SLC35A4 (Solute carrier family 35 member A4), Bos taurus

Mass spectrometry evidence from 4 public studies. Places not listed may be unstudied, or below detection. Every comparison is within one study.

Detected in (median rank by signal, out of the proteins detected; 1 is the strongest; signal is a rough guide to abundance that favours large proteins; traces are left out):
sperm | rank 800 of 1400 (1 study)
granulosa cells | rank 2800 of 4100 (1 study)
myoblasts | rank 3100 of 4800 (1 study)

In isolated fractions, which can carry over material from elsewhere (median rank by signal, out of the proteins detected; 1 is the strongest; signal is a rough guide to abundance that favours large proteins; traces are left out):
heart, mitochondria | rank 310 of 3500 (1 study)